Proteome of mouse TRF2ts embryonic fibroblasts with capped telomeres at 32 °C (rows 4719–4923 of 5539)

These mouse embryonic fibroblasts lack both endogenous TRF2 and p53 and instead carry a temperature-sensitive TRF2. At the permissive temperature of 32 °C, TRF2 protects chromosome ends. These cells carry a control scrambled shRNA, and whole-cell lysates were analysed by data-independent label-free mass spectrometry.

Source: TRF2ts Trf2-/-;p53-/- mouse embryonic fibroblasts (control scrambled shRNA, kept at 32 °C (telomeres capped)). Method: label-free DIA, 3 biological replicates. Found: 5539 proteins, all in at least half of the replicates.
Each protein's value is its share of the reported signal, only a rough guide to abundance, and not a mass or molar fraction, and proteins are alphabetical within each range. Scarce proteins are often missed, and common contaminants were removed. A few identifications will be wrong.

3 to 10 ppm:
Abhd10
Abhd14b
Acox1
Actr8
Aebp2
Akap13
Aldh5a1
Ankmy2
Ankrd11
Apex2
Arb2a
Arfgef1
Arhgap28
Arih2
Armcx1
Asb6
Atad5
Atp5mk
Atxn1l
Atxn7l3
Bdp1
Bend3
Birc5
Bphl
Carmil1
Cavin3
Cc2d2a
Ccdc174
Ccny
Cdca7
Cep170b
Ces3a
Chchd5
Chd1l
Clspn
Cpt2
Cuedc1
Dera
Dgcr6
Dnttip1
Dtnbp1
Dync2i1
Eaf1
Ece1
Eef2k
Emilin1
Emilin2
Endod1
Ercc6
Ermp1
Esco2
Farp2
Fiz1
Fmnl3
Foxg1
Fundc2
Gab1
Galnt7
Ggps1
Gigyf1
Gla
Glce
Gon4l
Gpbp1
Gpd1l
Grem1
Hacd2
Haghl
Hax1
Hcfc2
Hdac3
Hira
Hps6
Ier5
Ifit3
Ift46
Ift81
Isca1
Itgb1bp1
Jup
Kansl3
Kctd9
Kmt2b
Lamp2
Lgals8
Lpgat1
Lrch4
Lrrc20
Mcm10
Mcub
Meak7
Mecom
Micall1
Micall2
Mis18bp1
Mocs3
Mospd1
Mpg
Mrpl30
Mrpl32
Mtmr4
Mtrr
Naa16
Nadk2
Nagk
Nat2
Nck1
Ndn
Ndufs2
Nelfb
Nfatc1
Nfib
Nipsnap1
Npc1
Odf2
Optn
Osbpl1a
Otud1
Pabir1
Pald1
Pals1
Pask
Pbxip1
Pex13
Phlpp1
Phykpl
Pias4
Pik3r2
Pip4k2a/Pip4k2b
Pip5k1a
Pithd1
Plcd3
Plk2
Plscr1
Polr2h
Polr3b
Pprc1
Psmb10
Psmc3ip
Psmg3
Pter
Ptpmt1
Ptpn14
Ptpra
Ptprm/Ptprk
Ptprs
Q5XFZ0 (UPF0711 protein C18orf21 homolog)
R3hdm2
Rars2
Rbm47
Rbmx2
Riox2
Rnf217
Rpap2
Sac3d1
Scnm1
Sec11c
Serpine1
Sgo2a
Sh3pxd2a
Slc15a4
Slc25a22
Smc6
Smyd4
Stbd1
Stxbp2
Stxbp4
Taf1
Taf11
Taf1c
Taok2
Tbc1d25
Tbcel
Tbl1x
Tigd2
Tlk2
Tmub1
Tnrc6c
Top3b
Traf2
Trappc11
Trim2
Trim24
Ttc28
Tubgcp2
Ubac1
Ubr1
Uqcr10
Usp30
Vamp4
Vhl
Vkorc1l1
Wasf3
Wdr53
Wdr7
Wdr76
Yeats2
Zcchc7
Zcchc9
Zdhhc5
Zfhx3
Zfpm2
Znf106
Znf281
Znf668